qkia – Protein quaking-A, Danio rerio [Q6P0D0]

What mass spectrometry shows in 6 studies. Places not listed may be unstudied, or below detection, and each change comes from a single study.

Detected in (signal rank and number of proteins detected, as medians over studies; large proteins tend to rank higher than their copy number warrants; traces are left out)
• larval trunk	#1600 of 5700 (1 study)
• PAC2 cells	#1900 of 6400 (1 study)
• endothelial cells	#1400 of 2000 (1 study)
• atrium	#2300 of 5300 (1 study)
• embryo	#2800 of 7700 (1 study)
• liver	#2300 of 5200 (1 study)
• ventricle	#2700 of 5000 (1 study)